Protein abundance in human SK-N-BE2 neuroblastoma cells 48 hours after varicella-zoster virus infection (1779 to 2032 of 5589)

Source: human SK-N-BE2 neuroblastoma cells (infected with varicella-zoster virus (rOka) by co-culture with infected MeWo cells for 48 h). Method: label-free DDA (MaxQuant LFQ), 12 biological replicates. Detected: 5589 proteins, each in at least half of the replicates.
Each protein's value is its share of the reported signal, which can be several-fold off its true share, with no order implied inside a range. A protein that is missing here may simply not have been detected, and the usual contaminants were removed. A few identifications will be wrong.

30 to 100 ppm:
Aladin (AAAS) [Q9NRG9]; Glycogen debranching enzyme (AGL) [P35573]; Ankyrin-3 (ANK3) [Q12955]; Anthrax toxin receptor 1 (ANTXR1) [Q9H6X2]; AP-3 complex subunit mu-1 (AP3M1) [Q9Y2T2]; Amyloid-beta precursor protein (APP) [P05067]; ADP-ribosylation factor-like protein 8A (ARL8A) [Q96BM9]; Arf-GAP with SH3 domain, ANK repeat and PH domain-containing protein 1 (ASAP1) [Q9ULH1]; Activating signal cointegrator 1 complex subunit 3 (ASCC3) [Q8N3C0]; Abnormal spindle-like microcephaly-associated protein (ASPM) [Q8IZT6]; Tether containing UBX domain for GLUT4 (ASPSCR1) [Q9BZE9]; Outer mitochondrial transmembrane helix translocase (ATAD1) [Q8NBU5]; Atlastin-1 (ATL1) [Q8WXF7]; Serine-protein kinase ATM (ATM) [Q13315]; ATP synthase F(0) complex subunit g, mitochondrial (ATP5MG) [O75964]; V-type proton ATPase 116 kDa subunit a 1 (ATP6V0A1) [Q93050]; V-type proton ATPase subunit C 1 (ATP6V1C1) [P21283]; Transcriptional regulator ATRX (ATRX) [P46100]; Ataxin-2 (ATXN2) [Q99700]; Aurora kinase B (AURKB) [Q96GD4]; Protein bicaudal D homolog 2 (BICD2) [Q8TD16]; Biorientation of chromosomes in cell division protein 1-like 1 (BOD1L1) [Q8NFC6]; Serine hydrolase BPHL (BPHL) [Q86WA6]; Nucleosome-remodeling factor subunit BPTF (BPTF) [Q12830].
CD44 antigen (CD44) [P16070]; Borealin (CDCA8) [Q53HL2]; CDK5 regulatory subunit-associated protein 3 (CDK5RAP3) [Q96JB5]; CDKN2A-interacting protein (CDKN2AIP) [Q9NXV6]; Cofilin-2 (CFL2) [Q9Y281]; Coiled-coil-helix-coiled-coil-helix domain-containing protein 2 (CHCHD2/CHCHD2P9) [Q9Y6H1]; Chromodomain-helicase-DNA-binding protein 1 (CHD1) [O14646]; Chromodomain-helicase-DNA-binding protein 3 (CHD3) [Q12873]; Charged multivesicular body protein 4b (CHMP4B) [Q9H444]; Calcineurin B homologous protein 1 (CHP1) [Q99653]; COP9 signalosome complex subunit 5 (COPS5) [Q92905]; Coronin-1B (CORO1B) [Q9BR76]; Cytochrome c oxidase subunit 7A2, mitochondrial (COX7A2) [P14406]; Cleavage and polyadenylation specificity factor subunit 2 (CPSF2) [Q9P2I0]; Casein kinase I isoform alpha (CSNK1A1/CSNK1A1L) [P48729]; Cleavage stimulation factor subunit 1 (CSTF1) [Q05048]; Small ribosomal subunit protein mS29 (DAP3) [P51398]; Lariat debranching enzyme (DBR1) [Q9UK59]; Putative hydrolase DDAH2 (DDAH2) [O95865]; Aromatic-L-amino-acid decarboxylase (DDC) [P20711]; Dihydrofolate reductase (DHFR) [P00374]; Dehydrogenase/reductase SDR family member 7 (DHRS7) [Q9Y394]; Pre-mRNA-splicing factor ATP-dependent RNA helicase DHX16 (DHX16) [O60231]; ATP-dependent RNA helicase DHX29 (DHX29) [Q7Z478].
Probable ATP-dependent RNA helicase DHX37 (DHX37) [Q8IY37]; Exosome complex exonuclease RRP44 (DIS3) [Q9Y2L1]; DnaJ homolog subfamily A member 3, mitochondrial (DNAJA3) [Q96EY1]; DnaJ homolog subfamily C member 2 (DNAJC2) [Q99543]; Dynamin-1 (DNM1) [Q05193]; Zinc finger protein ubi-d4 (DPF2) [Q92785]; Dolichol-phosphate mannosyltransferase subunit 1 (DPM1) [O60762]; Cytoplasmic dynein 1 light intermediate chain 2 (DYNC1LI2) [O43237]; Dynein light chain roadblock-type 1 (DYNLRB1) [Q9NP97]; Enhancer of mRNA-decapping protein 3 (EDC3) [Q96F86]; EH domain-containing protein 1 (EHD1) [Q9H4M9]; Translation initiation factor eIF2B subunit epsilon (EIF2B5) [Q13144]; ER membrane protein complex subunit 1 (EMC1) [Q8N766]; Exosome complex component RRP41 (EXOSC4) [Q9NPD3]; Fanconi anemia group I protein (FANCI) [Q9NVI1]; Pre-mRNA 3'-end-processing factor FIP1 (FIP1L1) [Q6UN15]; Peptidyl-prolyl cis-trans isomerase FKBP8 (FKBP8) [Q14318]; Protein FRG1 (FRG1) [Q14331]; Lysosomal alpha-glucosidase (GAA) [P10253]; Glutaryl-CoA dehydrogenase, mitochondrial (GCDH) [Q92947]; Gem-associated protein 4 (GEMIN4) [P57678]; Gamma-glutamylcyclotransferase (GGCT) [O75223]; GRB10-interacting GYF protein 2 (GIGYF2) [Q6Y7W6]; Golgi apparatus protein 1 (GLG1) [Q92896].
Cytokine-like nuclear factor N-PAC (GLYR1) [Q49A26]; Golgin subfamily A member 2 (GOLGA2) [Q08379]; Golgin subfamily A member 3 (GOLGA3) [Q08378]; Golgi reassembly-stacking protein 2 (GORASP2) [Q9H8Y8]; Melatonin-related receptor (GPR50) [Q13585]; G-protein-signaling modulator 1 (GPSM1) [Q86YR5]; Glutathione S-transferase Mu 2 (GSTM2) [P28161]; General transcription factor 3C polypeptide 2 (GTF3C2) [Q8WUA4]; General transcription factor 3C polypeptide 5 (GTF3C5) [Q9Y5Q8]; Lymphoid-specific helicase (HELLS) [Q9NRZ9]; Non-histone chromosomal protein HMG-17 (HMGN2) [P05204]; Heterogeneous nuclear ribonucleoprotein H2 (HNRNPH2) [P55795]; Interferon-induced protein with tetratricopeptide repeats 5 (IFIT5) [Q13325]; Integrator complex subunit 1 (INTS1) [Q8N201]; Isovaleryl-CoA dehydrogenase, mitochondrial (IVD) [P26440]; Protein IWS1 homolog (IWS1) [Q96ST2]; Kelch-like ECH-associated protein 1 (KEAP1) [Q14145]; GTPase KRas (KRAS) [P01116]; Laminin subunit beta-1 (LAMB1) [P07942]; Ragulator complex protein LAMTOR1 (LAMTOR1) [Q6IAA8]; Ribosomal biogenesis protein LAS1L (LAS1L) [Q9Y4W2]; RNA polymerase-associated protein LEO1 (LEO1) [Q8WVC0]; Galectin-3-binding protein (LGALS3BP) [Q08380]; LIM and calponin homology domains-containing protein 1 (LIMCH1) [Q9UPQ0].
Leucine-rich repeat-containing protein 40 (LRRC40) [Q9H9A6]; Leucine-rich repeat flightless-interacting protein 1 (LRRFIP1) [Q32MZ4]; Protein LSM14 homolog B (LSM14B) [Q9BX40]; U6 snRNA-associated Sm-like protein LSm6 (LSM6) [P62312]; Lanosterol synthase (LSS) [P48449]; Acyl-protein thioesterase 2 (LYPLA2) [O95372]; Protein MAK16 homolog (MAK16) [Q9BXY0]; Microtubule-associated protein 1 light chain 3 beta (MAP1LC3B/MAP1LC3B2) [Q9GZQ8]; Microtubule-associated protein 1S (MAP1S) [Q66K74]; LRP chaperone MESD (MESD) [Q14696]; Microfibrillar-associated protein 1 (MFAP1) [P55081]; Transport and Golgi organization protein 1 homolog (MIA3) [Q5JRA6]; Protein AF1q (MLLT11) [Q13015]; Mannosyl-oligosaccharide glucosidase (MOGS) [Q13724]; Methylthioribose-1-phosphate isomerase (MRI1) [Q9BV20]; Large ribosomal subunit protein uL1m (MRPL1) [Q9BYD6]; Large ribosomal subunit protein uL16m (MRPL16) [Q9NX20]; Large ribosomal subunit protein bL19m (MRPL19) [P49406]; Large ribosomal subunit protein mL38 (MRPL38) [Q96DV4]; Small ribosomal subunit protein mS22 (MRPS22) [P82650]; Small ribosomal subunit protein mS23 (MRPS23) [Q9Y3D9]; Large ribosomal subunit protein mL65 (MRPS30) [Q9NP92]; Small ribosomal subunit protein uS7m (MRPS7) [Q9Y2R9]; Small ribosomal subunit protein uS9m (MRPS9) [P82933].
NADH dehydrogenase [ubiquinone] 1 alpha subcomplex subunit 10, mitochondrial (NDUFA10) [O95299]; NADH dehydrogenase [ubiquinone] 1 alpha subcomplex subunit 13 (NDUFA13) [Q9P0J0]; NADH dehydrogenase [ubiquinone] 1 beta subcomplex subunit 5, mitochondrial (NDUFB5) [O43674]; NADH dehydrogenase [ubiquinone] 1 beta subcomplex subunit 9 (NDUFB9) [Q9Y6M9]; NEDD8 ubiquitin like modifier (NEDD8) [F8VSA6]; Negative elongation factor A (NELFA) [Q9H3P2]; Negative elongation factor B (NELFB) [Q8WX92]; Neudesin (NENF) [Q9UMX5]; NHL repeat-containing protein 2 (NHLRC2) [Q8NBF2]; NIF3-like protein 1 (NIF3L1) [Q9GZT8]; Nipped-B-like protein (NIPBL) [Q6KC79]; U3 small nucleolar RNA-associated protein NOL7 (NOL7) [Q9UMY1]; Polynucleotide 5'-hydroxyl-kinase NOL9 (NOL9) [Q5SY16]; Ribosome biogenesis protein NOP53 (NOP53) [Q9NZM5]; NSFL1 cofactor p47 (NSFL1C) [Q9UNZ2]; Cytosolic Fe-S cluster assembly factor NUBP2 (NUBP2) [Q9Y5Y2]; Nuclear ubiquitous casein and cyclin-dependent kinase substrate 1 (NUCKS1) [Q9H1E3]; Nucleoporin p54 (NUP54) [Q7Z3B4]; OCIA domain-containing protein 2 (OCIAD2) [Q56VL3]; ORF25 (ORF25) [Q4JQV0] from Varicella-zoster virus; DNA primase (ORF6) [Q4JQW9] from Varicella-zoster virus; Oxysterol-binding protein 1 (OSBP) [P22059]; Mitochondrial inner membrane protein OXA1L (OXA1L) [Q15070]; Polyadenylate-binding protein-interacting protein 1 (PAIP1) [Q9H074].
p21-activated protein kinase-interacting protein 1 (PAK1IP1) [Q9NWT1]; Poly(A) polymerase alpha (PAPOLA) [P51003]; Prenylcysteine oxidase 1 (PCYOX1) [Q9UHG3]; Phosducin-like protein 3 (PDCL3) [Q9H2J4]; Pyruvate dehydrogenase protein X component, mitochondrial (PDHX) [O00330]; Protein pelota homolog (PELO) [Q9BRX2]; Xaa-Pro dipeptidase (PEPD) [P12955]; Phosphoglucomutase-1 (PGM1) [P36871]; Phosphopentomutase (PGM2) [Q96G03]; Membrane-associated progesterone receptor component 2 (PGRMC2) [O15173]; PHD finger-like domain-containing protein 5A (PHF5A) [Q7RTV0]; Phosphatidylinositol-binding clathrin assembly protein (PICALM) [Q13492]; Presequence protease, mitochondrial (PITRM1) [Q5JRX3]; Pyridoxal phosphate homeostasis protein (PLPBP) [O94903]; DNA polymerase alpha catalytic subunit (POLA1) [P09884]; Polymerase delta-interacting protein 2 (POLDIP2) [Q9Y2S7]; DNA-directed RNA polymerases I and III subunit RPAC1 (POLR1C) [O15160]; DNA-directed RNA polymerases I, II, and III subunit RPABC3 (POLR2H) [P52434]; Peptidyl-prolyl cis-trans isomerase H (PPIH) [O43447]; Nuclear inhibitor of protein phosphatase 1 (PPP1R8) [Q12972]; Neurabin-2 (PPP1R9B) [Q96SB3]; Serine/threonine-protein phosphatase 2A 65 kDa regulatory subunit A beta isoform (PPP2R1B) [P30154]; Serine/threonine-protein phosphatase 2A 56 kDa regulatory subunit delta isoform (PPP2R5D) [Q14738]; Serine/threonine-protein phosphatase 2A 56 kDa regulatory subunit epsilon isoform (PPP2R5E) [Q16537].
Protein phosphatase 3 catalytic subunit alpha (PPP3CA) [Q08209]; Serine/threonine-protein phosphatase 4 regulatory subunit 3A (PPP4R3A) [Q6IN85]; Serine/threonine-protein phosphatase 6 catalytic subunit (PPP6C) [O00743]; Polyglutamine-binding protein 1 (PQBP1) [O60828]; Protein regulator of cytokinesis 1 (PRC1) [O43663]; Guanine nucleotide-exchange factor SEC12 (PREB) [Q9HCU5]; Prolyl endopeptidase-like (PREPL) [Q4J6C6]; cAMP-dependent protein kinase catalytic subunit beta (PRKACB) [P22694]; cAMP-dependent protein kinase type I-alpha regulatory subunit (PRKAR1A) [P10644]; cAMP-dependent protein kinase type II-beta regulatory subunit (PRKAR2B) [P31323]; Pre-mRNA-splicing factor 38B (PRPF38B) [Q5VTL8]; Focal adhesion kinase 1 (PTK2) [Q05397]; Pseudouridylate synthase 1 homolog (PUS1) [Q9Y606]; Pyrroline-5-carboxylate reductase 2 (PYCR2) [Q96C36]; Rab3 GTPase-activating protein catalytic subunit (RAB3GAP1) [Q15042]; Ras-related protein Rab-8A (RAB8A) [P61006]; Retinoic acid-induced protein 1 (RAI1) [Q7Z5J4]; Retinoblastoma-binding protein 5 (RBBP5) [Q15291]; RNA 3'-terminal phosphate cyclase-like protein (RCL1) [Q9Y2P8]; REST corepressor 1 (RCOR1) [Q9UKL0]; Receptor expression-enhancing protein 5 (REEP5) [Q00765]; Replication factor C subunit 1 (RFC1) [P35251]; Mitochondrial Rho GTPase 2 (RHOT2) [Q8IXI1]; RING finger protein 214 (RNF214) [Q8ND24].
Regulation of nuclear pre-mRNA domain-containing protein 1B (RPRD1B) [Q9NQG5]; DNA-binding protein SATB1 (SATB1) [Q01826]; SR-related and CTD-associated factor 8 (SCAF8) [Q9UPN6]; Sec1 family domain-containing protein 1 (SCFD1) [Q8WVM8]; Sterol carrier protein 2 (SCP2) [P22307]; Protein transport protein Sec61 subunit beta (SEC61B) [P60468]; Splicing factor 3B subunit 6 (SF3B6) [Q9Y3B4]; Sideroflexin-3 (SFXN3) [Q9BWM7]; Paired amphipathic helix protein Sin3a (SIN3A) [Q96ST3]; Superkiller complex protein 3 (SKIC3) [Q6PGP7]; Acetyl-coenzyme A transporter 1 (SLC33A1) [O00400]; SWI/SNF-related matrix-associated actin-dependent regulator of chromatin subfamily A member 1 (SMARCA1) [P28370]; SWI/SNF-related matrix-associated actin-dependent regulator of chromatin subfamily A containing DEAD/H box 1 (SMARCAD1) [Q9H4L7]; Survival of motor neuron-related-splicing factor 30 (SMNDC1) [O75940]; U1 small nuclear ribonucleoprotein C (SNRPC) [P09234]; Sorting nexin-5 (SNX5) [Q9Y5X3]; S1 RNA-binding domain-containing protein 1 (SRBD1) [Q8N5C6]; Signal transducing adapter molecule 1 (STAM) [Q92783]; Signal transducer and activator of transcription 1-alpha/beta (STAT1) [P42224]; STE20/SPS1-related proline-alanine-rich protein kinase (STK39) [Q9UEW8]; Spermatid perinuclear RNA-binding protein (STRBP) [Q96SI9]; Threonine--tRNA ligase, mitochondrial (TARS2) [Q9BW92]; Deoxyribonuclease TATDN1 (TATDN1) [Q6P1N9]; Tubulin-folding cofactor B (TBCB) [Q99426].
Transducin beta-like protein 2 (TBL2) [Q9Y4P3]; Transcription factor 12 (TCF12) [Q99081]; THO complex subunit 1 (THOC1) [Q96FV9]; THO complex subunit 5 (THOC5) [Q13769]; Thymocyte nuclear protein 1 (THYN1) [Q9P016]; Cytotoxic granule associated RNA binding protein TIA1 (TIA1) [P31483]; TIR domain-containing adapter molecule 2 (TICAM2/TMED7) [Q86XR7]; Mitochondrial import inner membrane translocase subunit Tim13 (TIMM13) [Q9Y5L4]; Thymidine kinase, cytosolic (TK1) [P04183]; Transmembrane emp24 domain-containing protein 9 (TMED9) [Q9BVK6]; Transmembrane protein 214 (TMEM214) [Q6NUQ4]; Transmembrane protein 43 (TMEM43) [Q9BTV4]; Quinone oxidoreductase PIG3 (TP53I3) [Q53FA7]; Triple functional domain protein (TRIO) [O75962]; Telomerase RNA component interacting RNase (TRIR) [Q9BQ61]; Multifunctional methyltransferase subunit TRM112-like protein (TRMT112) [Q9UI30]; tRNA (guanine(27)-N(2))-dimethyltransferase (TRMT1L) [Q7Z2T5]; tRNA (adenine(58)-N(1))-methyltransferase non-catalytic subunit TRM6 (TRMT6) [Q9UJA5]; Transcription termination factor 2 (TTF2) [Q9UNY4]; Twinfilin-1 (TWF1) [Q12792]; Twinfilin-2 (TWF2) [Q6IBS0]; Ubiquitin-conjugating enzyme E2 C (UBE2C) [O00762]; Ubiquitin-conjugating enzyme E2 variant 2 (UBE2V2) [Q15819]; Ubiquitin domain-containing protein UBFD1 (UBFD1) [O14562].
Ubiquitin carboxyl-terminal hydrolase 47 (USP47) [Q96K76]; U3 small nucleolar RNA-associated protein 25 homolog (UTP25) [Q68CQ4]; Protein virilizer homolog (VIRMA) [Q69YN4]; Vacuolar protein sorting-associated protein 26A (VPS26A) [O75436]; WD repeat-containing protein 47 (WDR47) [O94967]; WD repeat-containing protein 74 (WDR74) [Q6RFH5]; Methylosome protein WDR77 (WDR77) [Q9BQA1]; Pre-mRNA-splicing regulator WTAP (WTAP) [Q15007]; Synaptobrevin homolog YKT6 (YKT6) [O15498]; Zinc finger and BTB domain-containing protein 10 (ZBTB10) [Q96DT7]; Zinc finger C2HC domain-containing protein 1A (ZC2HC1A) [Q96GY0]; Zinc finger CCCH domain-containing protein 18 (ZC3H18) [Q86VM9]; Zinc finger CCCH domain-containing protein 4 (ZC3H4) [Q9UPT8]; Zinc finger CCHC domain-containing protein 8 (ZCCHC8) [Q6NZY4].